== Os04g0337201 protein (Os04g0337201), Oryza sativa [A0A0P0W8L8] ==

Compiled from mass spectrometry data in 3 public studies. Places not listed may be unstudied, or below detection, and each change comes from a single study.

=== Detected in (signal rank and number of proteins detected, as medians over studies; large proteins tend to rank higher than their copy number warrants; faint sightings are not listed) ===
- shoot  rank 1900 of 4300 (1 study)
- shoot (Oryza sativa with Rhizoctonia solani)  rank 1900 of 4300 (1 study)
- leaf  rank 3300 of 6800 (2 studies, 1800 to 4800)